**PF3D7_1435700.2 – Ataxin-2 like protein, putative, Plasmodium falciparum [A0A144A3H8]**

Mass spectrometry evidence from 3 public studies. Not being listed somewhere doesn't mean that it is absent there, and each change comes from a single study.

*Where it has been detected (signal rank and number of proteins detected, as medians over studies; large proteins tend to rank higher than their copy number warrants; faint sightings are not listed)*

* gametocytes	rank 600 of 4700 (1 study)
* asexual blood stage (Plasmodium falciparum with Homo sapiens)	rank 2100 of 5900 (1 study)
* cultured cells	rank 1700 of 3500 (1 study)

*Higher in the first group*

* GID2 knockout vs wild type [Plasmodium falciparum parasites in cultured human red blood cells, whole cell lysate]: 1.8× (n=5)